**Ring-exported protein 3 (PF3D7_0936300), Plasmodium falciparum [Q8I2F7]**

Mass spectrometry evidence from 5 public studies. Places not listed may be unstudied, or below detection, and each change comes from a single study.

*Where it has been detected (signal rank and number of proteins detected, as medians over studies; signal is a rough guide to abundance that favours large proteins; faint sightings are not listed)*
* stage V gametocytes	no. 960 of 2300 (1 study)
* cultured cells	no. 1600 of 3800 (2 studies, 1200 to 2100)
* cultured cells (Plasmodium falciparum with Homo sapiens)	no. 1500 of 2500 (1 study)
* asexual blood stage (Plasmodium falciparum with Homo sapiens)	no. 2400 of 5900 (1 study)
* gametocytes	no. 2500 of 4700 (1 study)